Title: Proteome of small extracellular vesicles from human MCF10A breast epithelial cells (rows 1–342 of 1028)

MCF10A is a non-cancerous, immortalized human breast epithelial cell line, grown here with EGF, insulin, hydrocortisone and cholera toxin in medium whose serum had been depleted of vesicles. Small extracellular vesicles were collected from the culture supernatant by differential ultracentrifugation as the 100,000 g pellet, after larger vesicles were spun down at 16,500 g. They were digested on a filter and measured by label-free mass spectrometry.

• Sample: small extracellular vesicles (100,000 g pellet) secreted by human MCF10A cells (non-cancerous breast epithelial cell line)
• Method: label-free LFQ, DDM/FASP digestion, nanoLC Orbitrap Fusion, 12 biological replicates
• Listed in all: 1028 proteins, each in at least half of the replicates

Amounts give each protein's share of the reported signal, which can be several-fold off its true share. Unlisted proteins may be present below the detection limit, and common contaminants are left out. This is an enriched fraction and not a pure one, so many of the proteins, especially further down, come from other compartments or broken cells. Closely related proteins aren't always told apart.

MFGE8 (Lactadherin): 11%; H4C1 (Histone H4): 7.8%; SDCBP (Syntenin-1): 5.3%; H2BC14/H2BC15/H2BC9/… (Histone H2B type 1-M): 5.2%; FN1 (Fibronectin): 4.3%; CD81 (CD81 antigen): 3.6%; HSPA1B/HSPA1A (Heat shock 70 kDa protein 1B): 3.5%; H2AC14/H2AC12/H2AJ/… (Histone H2A type 1-J): 2.6%; HSPA8 (Heat shock cognate 71 kDa protein): 2.3%; H3C15 (Histone H3.2): 2.1%; ACTB (Actin, cytoplasmic 1): 2%; PTGFRN (Prostaglandin F2 receptor negative regulator): 1.9%; PDCD6IP (Programmed cell death 6-interacting protein): 1.8%; RPS27A/UBA52/UBB/… (Ubiquitin-ribosomal protein eS31 fusion protein): 1.6%; EDIL3 (EGF-like repeat and discoidin I-like domain-containing protein 3): 1.3%; BSG (Basigin): 1.1%; TSPAN6 (Tetraspanin-6): 1%; IGSF8 (Immunoglobulin superfamily member 8): 0.99%; ANXA5 (Annexin A5): 0.92%; ATP1A1 (Sodium/potassium-transporting ATPase subunit alpha-1): 0.76%.
SLC3A2 (Amino acid transporter heavy chain SLC3A2): 0.68%; ITGB3 (Integrin beta-3): 0.65%; YWHAE (14-3-3 protein epsilon): 0.62%; IST1 (IST1 homolog): 0.6%; CPNE8 (Copine-8): 0.52%; ENO1 (Alpha-enolase): 0.5%; YWHAZ (14-3-3 protein zeta/delta): 0.49%; CD9 (CD9 antigen): 0.47%; COL18A1 (Collagen alpha-1(XVIII) chain): 0.46%; SLC1A5 (Neutral amino acid transporter B(0)): 0.44%; BANF1 (Barrier-to-autointegration factor): 0.43%; RAP1B/RAP1BL (Ras-related protein Rap-1b): 0.42%; GAPDH (Glyceraldehyde-3-phosphate dehydrogenase): 0.42%; GNB1 (Guanine nucleotide-binding protein G(I)/G(S)/G(T) subunit beta-1): 0.42%; DNAJA1 (DnaJ homolog subfamily A member 1): 0.41%; ANXA6 (Annexin A6): 0.38%; PPIA (Peptidyl-prolyl cis-trans isomerase A): 0.37%; VPS4A (Vacuolar protein sorting-associated protein 4A): 0.36%; ITGB1 (Integrin beta-1): 0.35%; MARCKS (Myristoylated alanine-rich C-kinase substrate): 0.34%.
ARF1 (ADP-ribosylation factor 1): 0.34%; TUBA1B (Tubulin alpha-1B chain): 0.34%; H2BC21/H2BC3/H2BC17/… (Histone H2B type 2-E): 0.31%; TPI1 (Triosephosphate isomerase): 0.3%; HSP90AA1 (Heat shock protein HSP 90-alpha): 0.3%; CFL1 (Cofilin-1): 0.3%; ADAM10 (Disintegrin and metalloproteinase domain-containing protein 10): 0.3%; CALM3/CALM2/CALM1 (Calmodulin-3): 0.28%; CLTC (Clathrin heavy chain 1): 0.26%; MSN (Moesin): 0.25%; MARCKSL1 (MARCKS-related protein): 0.25%; TUBB4B (Tubulin beta-4B chain): 0.25%; SLC16A1 (Monocarboxylate transporter 1): 0.24%; CD63 (CD63 antigen): 0.24%; ANXA2/ANXA2P2 (Annexin A2): 0.23%; DIP2B (Disco-interacting protein 2 homolog B): 0.23%; GNAI2 (Guanine nucleotide-binding protein G(i) subunit alpha-2): 0.22%; ATP1B3 (Sodium/potassium-transporting ATPase subunit beta-3): 0.22%; CHMP4B (Charged multivesicular body protein 4b): 0.22%; TSPAN4 (Tetraspanin-4): 0.21%.
TLN1 (Talin-1): 0.21%; TSG101 (Tumor susceptibility gene 101 protein): 0.21%; LDHA (L-lactate dehydrogenase A chain): 0.21%; C1QTNF3 (Complement C1q tumor necrosis factor-related protein 3): 0.21%; LDHB (L-lactate dehydrogenase B chain): 0.2%; PKM (Pyruvate kinase PKM): 0.2%; CHMP5 (Charged multivesicular body protein 5): 0.19%; EEF1A1/EEF1A1P5 (Elongation factor 1-alpha 1): 0.19%; CD59 (CD59 glycoprotein): 0.18%; ALDOA (Fructose-bisphosphate aldolase A): 0.18%; ACTC1/ACTA1/ACTA2/… (Actin, alpha cardiac muscle 1): 0.18%; VPS28 (Vacuolar protein sorting-associated protein 28 homolog): 0.17%; HSPG2 (Basement membrane-specific heparan sulfate proteoglycan core protein): 0.17%; TSPAN9 (Tetraspanin-9): 0.17%; CKB (Creatine kinase B-type): 0.17%; RHOA (Transforming protein RhoA): 0.17%; RHOG (Rho-related GTP-binding protein RhoG): 0.15%; CEP55 (Centrosomal protein of 55 kDa): 0.15%; DNAJA2 (DnaJ homolog subfamily A member 2): 0.15%; NRAS (GTPase NRas): 0.15%.
COL4A2 (Collagen alpha-2(IV) chain): 0.14%; VCAN (Versican core protein): 0.14%; PLS3 (Plastin-3): 0.14%; PRDX1 (Peroxiredoxin-1): 0.14%; VTA1 (Vacuolar protein sorting-associated protein VTA1 homolog): 0.14%; RAC1/RAC3 (Ras-related C3 botulinum toxin substrate 1): 0.14%; GDI2 (Rab GDP dissociation inhibitor beta): 0.14%; PDIA3 (Protein disulfide-isomerase A3): 0.13%; VCL (Vinculin): 0.13%; PGK1 (Phosphoglycerate kinase 1): 0.13%; IGF2R (Cation-independent mannose-6-phosphate receptor): 0.13%; CANX (Calnexin): 0.13%; EPB41L2 (Band 4.1-like protein 2): 0.13%; FLNA (Filamin-A): 0.12%; SOD1 (Superoxide dismutase [Cu-Zn]): 0.12%; CHMP2A (Charged multivesicular body protein 2a): 0.12%; ADGRL2 (Adhesion G protein-coupled receptor L2): 0.12%; ANXA11 (Annexin A11): 0.12%; STOM (Stomatin): 0.12%; PDCD6 (Programmed cell death protein 6): 0.12%.
ARRDC1 (Arrestin domain-containing protein 1): 0.11%; GPC4 (Glypican-4): 0.11%; PARP1 (Poly [ADP-ribose] polymerase 1): 0.11%; GNB2 (Guanine nucleotide-binding protein G(I)/G(S)/G(T) subunit beta-2): 0.11%; CD276 (CD276 antigen): 0.11%; DSG2 (Desmoglein-2): 0.11%; EZR (Ezrin): 0.11%; JUP (Junction plakoglobin): 0.11%; HSPA5 (Endoplasmic reticulum chaperone BiP): 0.11%; NEDD4L (E3 ubiquitin-protein ligase NEDD4-like): 0.11%; RAB11B (Ras-related protein Rab-11B): 0.1%; CHMP1A (Charged multivesicular body protein 1a): 0.1%; ITGAV (Integrin alpha-V): 0.1%; CD2AP (CD2-associated protein): 0.1%; EEF2 (Elongation factor 2): 0.1%; PFN1 (Profilin-1): 0.1%; BROX (BRO1 domain-containing protein BROX): 0.099%; CALR (Calreticulin): 0.099%; SLC29A1 (Equilibrative nucleoside transporter 1): 0.099%; AGRN (Agrin): 0.094%.
PRKDC (DNA-dependent protein kinase catalytic subunit): 0.094%; CHMP1B (Charged multivesicular body protein 1b): 0.092%; ANXA4 (Annexin A4): 0.091%; ST13/ST13P5/ST13P4 (Hsc70-interacting protein): 0.088%; GJA1 (Gap junction alpha-1 protein): 0.087%; YWHAB (14-3-3 protein beta/alpha): 0.085%; CDC42 (Cell division control protein 42 homolog): 0.085%; ANXA7 (Annexin A7): 0.084%; MIF (Macrophage migration inhibitory factor): 0.084%; HSP90B1 (Endoplasmin): 0.083%; HSP90AB1 (Heat shock protein HSP 90-beta): 0.083%; LSR (Lipolysis-stimulated lipoprotein receptor): 0.082%; TSPAN14 (Tetraspanin-14): 0.082%; VPS37B (Vacuolar protein sorting-associated protein 37B): 0.081%; NME1 (Nucleoside diphosphate kinase A): 0.079%; VPS4B (Vacuolar protein sorting-associated protein 4B): 0.079%; CSE1L (Exportin-2): 0.079%; SLC44A1 (Choline transporter-like protein 1): 0.078%; CPNE3 (Copine-3): 0.078%; SLC2A1 (Solute carrier family 2, facilitated glucose transporter member 1): 0.077%.
ITGA2B (Integrin alpha-IIb): 0.076%; LAMC1 (Laminin subunit gamma-1): 0.076%; TNIK (TRAF2 and NCK-interacting protein kinase): 0.075%; YWHAQ (14-3-3 protein theta): 0.075%; TXN (Thioredoxin): 0.075%; CD151 (CD151 antigen): 0.073%; RAB7A (Ras-related protein Rab-7a): 0.073%; LMAN2 (Vesicular integral-membrane protein VIP36): 0.073%; YWHAG (14-3-3 protein gamma): 0.071%; CNP (2',3'-cyclic-nucleotide 3'-phosphodiesterase): 0.07%; PPIB (Peptidyl-prolyl cis-trans isomerase B): 0.069%; CTNNA1 (Catenin alpha-1): 0.069%; SLC7A1 (High affinity cationic amino acid transporter 1): 0.069%; CXADR (Coxsackievirus and adenovirus receptor): 0.067%; HLA-A (HLA class I histocompatibility antigen, A alpha chain): 0.067%; RAB1A (Ras-related protein Rab-1A): 0.067%; SLC44A2 (Choline transporter-like protein 2): 0.067%; GNAS (Guanine nucleotide-binding protein G(s) subunit alpha isoforms XLas): 0.067%; SLIT2 (Slit homolog 2 protein): 0.066%; GNAI3 (Guanine nucleotide-binding protein G(i) subunit alpha-3): 0.066%.
PGAM1 (Phosphoglycerate mutase 1): 0.066%; ITGA5 (Integrin alpha-5): 0.065%; PDIA4 (Protein disulfide-isomerase A4): 0.065%; NCKAP1 (Nck-associated protein 1): 0.064%; BAG5 (BAG family molecular chaperone regulator 5): 0.063%; GPI (Glucose-6-phosphate isomerase): 0.063%; RPS8 (Small ribosomal subunit protein eS8): 0.062%; RAB10 (Ras-related protein Rab-10): 0.062%; CTNND1 (Catenin delta-1): 0.061%; GNG12 (Guanine nucleotide-binding protein G(I)/G(S)/G(O) subunit gamma-12): 0.06%; AHCY (Adenosylhomocysteinase): 0.06%; BASP1 (Brain acid soluble protein 1): 0.06%; RAP2C (Ras-related protein Rap-2c): 0.06%; EHD1 (EH domain-containing protein 1): 0.059%; IQGAP1 (Ras GTPase-activating-like protein IQGAP1): 0.059%; UBA1 (Ubiquitin-like modifier-activating enzyme 1): 0.059%; F11R (Junctional adhesion molecule A): 0.059%; IGSF3 (Immunoglobulin superfamily member 3): 0.058%; SLC7A5 (Large neutral amino acids transporter small subunit 1): 0.058%; SNAP23 (Synaptosomal-associated protein 23): 0.057%.
PHGDH (D-3-phosphoglycerate dehydrogenase): 0.057%; NCSTN (Nicastrin): 0.057%; SRI (Sorcin): 0.056%; MITD1 (MIT domain-containing protein 1): 0.055%; VAMP2 (Vesicle-associated membrane protein 2): 0.055%; PEBP1 (Phosphatidylethanolamine-binding protein 1): 0.054%; RPN1 (Dolichyl-diphosphooligosaccharide--protein glycosyltransferase subunit 1): 0.054%; NID1 (Nidogen-1): 0.054%; RALA (Ras-related protein Ral-A): 0.053%; DSP (Desmoplakin): 0.053%; KIF23 (Kinesin-like protein KIF23): 0.053%; ITGA6 (Integrin alpha-6): 0.052%; CHMP4A (Charged multivesicular body protein 4a): 0.052%; CLU (Clusterin): 0.052%; RDX (Radixin): 0.051%; P4HB (Protein disulfide-isomerase): 0.051%; YWHAH (14-3-3 protein eta): 0.051%; SLC12A2 (Solute carrier family 12 member 2): 0.05%; MYH9 (Myosin-9): 0.05%; TAGLN2 (Transgelin-2): 0.05%.
MAP4K4 (Mitogen-activated protein kinase kinase kinase kinase 4): 0.049%; VCP (Transitional endoplasmic reticulum ATPase): 0.049%; TMED9 (Transmembrane emp24 domain-containing protein 9): 0.049%; CLIC1 (Chloride intracellular channel protein 1): 0.049%; CALU (Calumenin): 0.049%; ANXA1 (Annexin A1): 0.048%; LAMA5 (Laminin subunit alpha-5): 0.048%; ENPP1 (Ectonucleotide pyrophosphatase/phosphodiesterase family member 1): 0.048%; M6PR (Cation-dependent mannose-6-phosphate receptor): 0.047%; CD99 (CD99 antigen): 0.047%; GLIPR2 (Golgi-associated plant pathogenesis-related protein 1): 0.047%; H2AX (Histone H2AX): 0.047%; CHMP2B (Charged multivesicular body protein 2b): 0.046%; PTK7 (Inactive tyrosine-protein kinase 7): 0.046%; ACTN4 (Alpha-actinin-4): 0.045%; HGS (Hepatocyte growth factor-regulated tyrosine kinase substrate): 0.045%; RAN (GTP-binding nuclear protein Ran): 0.045%; MDH1 (Malate dehydrogenase, cytoplasmic): 0.045%; MVB12A (Multivesicular body subunit 12A): 0.045%; TUBB (Tubulin beta chain): 0.045%.
MACROH2A1 (Core histone macro-H2A.1): 0.044%; PRKCSH (Glucosidase 2 subunit beta): 0.044%; RAB5C (Ras-related protein Rab-5C): 0.044%; PI4KA (Phosphatidylinositol 4-kinase alpha): 0.044%; ATP1B1 (Sodium/potassium-transporting ATPase subunit beta-1): 0.044%; TMED10 (Transmembrane emp24 domain-containing protein 10): 0.043%; ATP2B1 (Plasma membrane calcium-transporting ATPase 1): 0.043%; TOP1 (DNA topoisomerase 1): 0.043%; STX12 (Syntaxin-12): 0.043%; TTYH3 (Protein tweety homolog 3): 0.043%; GANAB (Neutral alpha-glucosidase AB): 0.042%; PTGES3 (Prostaglandin E synthase 3): 0.042%; SCAMP4 (Secretory carrier-associated membrane protein 4): 0.042%; CCT8 (T-complex protein 1 subunit theta): 0.042%; EEF1G (Elongation factor 1-gamma): 0.042%; CCT3 (T-complex protein 1 subunit gamma): 0.041%; ITGB5 (Integrin beta-5): 0.041%; RACGAP1 (Rac GTPase-activating protein 1): 0.041%; ARF6 (ADP-ribosylation factor 6): 0.041%; RCN1 (Reticulocalbin-1): 0.041%.
PSMA5 (Proteasome subunit alpha type-5): 0.04%; SH3GL1 (Endophilin-A2): 0.04%; CD82 (CD82 antigen): 0.04%; VPS37C (Vacuolar protein sorting-associated protein 37C): 0.039%; MVB12B (Multivesicular body subunit 12B): 0.038%; PRDX6 (Peroxiredoxin-6): 0.038%; H2AZ2/H2AZ1 (Histone H2A.V): 0.038%; CTNNB1 (Catenin beta-1): 0.038%; LAMP2 (Lysosome-associated membrane glycoprotein 2): 0.037%; GNAQ (Guanine nucleotide-binding protein G(q) subunit alpha): 0.037%; SDC2 (Syndecan-2): 0.037%; TFRC (Transferrin receptor protein 1): 0.037%; BCAP31 (B-cell receptor-associated protein 31): 0.037%; CCT2 (T-complex protein 1 subunit beta): 0.036%; SCAMP3 (Secretory carrier-associated membrane protein 3): 0.036%; PKN2 (Serine/threonine-protein kinase N2): 0.036%; FERMT3 (Fermitin family homolog 3): 0.036%; RRAS2 (Ras-related protein R-Ras2): 0.035%; MPZL1 (Myelin protein zero-like protein 1): 0.035%; ITGA2 (Integrin alpha-2): 0.035%.
RPLP2 (Large ribosomal subunit protein P2): 0.034%; HLA-C (HLA class I histocompatibility antigen, C alpha chain): 0.034%; CKAP4 (Cytoskeleton-associated protein 4): 0.034%; JAM3 (Junctional adhesion molecule C): 0.033%; STAM (Signal transducing adapter molecule 1): 0.033%; MYL6 (Myosin light polypeptide 6): 0.033%; CD47 (Leukocyte surface antigen CD47): 0.033%; EPB41L3 (Band 4.1-like protein 3): 0.033%; SERINC1 (Serine incorporator 1): 0.033%; CACNA2D1 (Voltage-dependent calcium channel subunit alpha-2/delta-1): 0.032%; STX4 (Syntaxin-4): 0.032%; RAP1A (Ras-related protein Rap-1A): 0.031%; SLC39A10 (Zinc transporter ZIP10): 0.031%; PAICS (Bifunctional phosphoribosylaminoimidazole carboxylase/phosphoribosylaminoimidazole succinocarboxamide synthetase): 0.031%; STIP1 (Stress-induced-phosphoprotein 1): 0.03%; RAB35 (Ras-related protein Rab-35): 0.03%; LMAN1 (Protein ERGIC-53): 0.03%; LRP1 (Prolow-density lipoprotein receptor-related protein 1): 0.03%; GSTP1 (Glutathione S-transferase P): 0.03%; GLO1 (Lactoylglutathione lyase): 0.03%.
TSPAN3 (Tetraspanin-3): 0.03%; CDH2 (Cadherin-2): 0.029%; IRS4 (Insulin receptor substrate 4): 0.029%; PVR (Poliovirus receptor): 0.029%; PEF1 (Peflin): 0.029%; ALCAM (CD166 antigen): 0.028%; GJC1 (Gap junction gamma-1 protein): 0.028%; RPS2 (Small ribosomal subunit protein uS5): 0.028%; EIF4A1 (Eukaryotic initiation factor 4A-I): 0.028%; RAB14 (Ras-related protein Rab-14): 0.028%; LAMB1 (Laminin subunit beta-1): 0.028%; MDK (Midkine): 0.028%; HPRT1 (Hypoxanthine-guanine phosphoribosyltransferase): 0.028%; CD55 (Complement decay-accelerating factor): 0.028%; STMN1 (Stathmin): 0.027%; PSMB1 (Proteasome subunit beta type-1): 0.027%; DDAH1 (N(G),N(G)-dimethylarginine dimethylaminohydrolase 1): 0.027%; SLC38A2 (Sodium-coupled neutral amino acid symporter 2): 0.026%; PPP1CC (Serine/threonine-protein phosphatase PP1-gamma catalytic subunit): 0.026%; F10 (Coagulation factor X): 0.026%.
PDIA6 (Protein disulfide-isomerase A6): 0.026%; FKBP1A (Peptidyl-prolyl cis-trans isomerase FKBP1A): 0.026%; TCP1 (T-complex protein 1 subunit alpha): 0.025%; CCT5 (T-complex protein 1 subunit epsilon): 0.025%; SCARB1 (Scavenger receptor class B member 1): 0.025%; CD46 (Membrane cofactor protein): 0.025%; ILK (Scaffold protein ILK): 0.025%; RPL7 (Large ribosomal subunit protein uL30): 0.025%; NRP1 (Neuropilin-1): 0.025%; TSPAN7 (Tetraspanin-7): 0.025%; RANBP1 (Ran-specific GTPase-activating protein): 0.024%; CAB39 (Calcium-binding protein 39): 0.024%; COL4A1 (Collagen alpha-1(IV) chain): 0.024%; EHD4 (EH domain-containing protein 4): 0.024%; B2M (Beta-2-microglobulin): 0.024%; GNG5 (Guanine nucleotide-binding protein G(I)/G(S)/G(O) subunit gamma-5): 0.024%; LIN7C (Protein lin-7 homolog C): 0.024%; RAB2A (Ras-related protein Rab-2A): 0.024%; GDI1 (Rab GDP dissociation inhibitor alpha): 0.024%; ITGA4 (Integrin alpha-4): 0.023%.
CA2 (Carbonic anhydrase 2): 0.023%; PSMA7 (Proteasome subunit alpha type-7): 0.023%; NPTN (Neuroplastin): 0.023%; ROBO1 (Roundabout homolog 1): 0.023%; CCT4 (T-complex protein 1 subunit delta): 0.023%; MEGF10 (Multiple epidermal growth factor-like domains protein 10): 0.023%; RP2 (Protein XRP2): 0.023%; GOLGA7 (Golgin subfamily A member 7): 0.023%; RPL18 (Large ribosomal subunit protein eL18): 0.023%; CCT6A (T-complex protein 1 subunit zeta): 0.023%; DNAJC5 (DnaJ homolog subfamily C member 5): 0.023%; VIM (Vimentin): 0.023%; NCAM1 (Neural cell adhesion molecule 1): 0.023%; PGRMC1 (Membrane-associated progesterone receptor component 1): 0.023%; CYFIP1 (Cytoplasmic FMR1-interacting protein 1): 0.022%; RTN4 (Reticulon-4): 0.022%; SCAMP2 (Secretory carrier-associated membrane protein 2): 0.022%; RPL3 (Large ribosomal subunit protein uL3): 0.022%; NHERF1 (Na(+)/H(+) exchange regulatory cofactor NHE-RF1): 0.022%; NAP1L1 (Nucleosome assembly protein 1-like 1): 0.022%.
DLG1 (Disks large homolog 1): 0.022%; VAMP3 (Vesicle-associated membrane protein 3): 0.022%.

Lactadherin (MFGE8), syntenin-1, CD81 and ALIX (PDCD6IP) rank near the top, alongside other tetraspanins and ESCRT-associated proteins such as VPS4A and IST1, the typical cargo of endosome-derived small vesicles. Core histones are also abundant, which is common in ultracentrifugation pellets and may reflect co-isolated chromatin rather than vesicle cargo.